## Drosophila melanogaster CG15014, THUMP domain-containing protein 1 homolog

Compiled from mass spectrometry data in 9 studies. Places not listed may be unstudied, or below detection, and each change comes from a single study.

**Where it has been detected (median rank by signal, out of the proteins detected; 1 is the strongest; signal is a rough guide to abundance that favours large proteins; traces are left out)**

• testis [#1000 of 5700 (1 study)]
• S2R+ cells [#1700 of 4200 (1 study)]
• preblastoderm embryo extract [#1500 of 2500 (1 study)]
• prepupa [#2700 of 6900 (1 study)]
• larva [#2600 of 5100 (2 studies, 2300 to 2900)]
• head [#3300 of 5300 (3 studies, 630 to 3400)]

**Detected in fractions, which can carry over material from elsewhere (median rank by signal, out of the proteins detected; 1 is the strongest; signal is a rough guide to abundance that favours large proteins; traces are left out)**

• L2-4 cells, final pellet [#530 of 3300 (1 study)]
• L2-4 cells, chromatin [#780 of 3400 (1 study)]
• L2-4 cells, cytoplasm [#920 of 3300 (1 study)]
• L2-4 cells, soluble nuclear extract [#990 of 3800 (1 study)]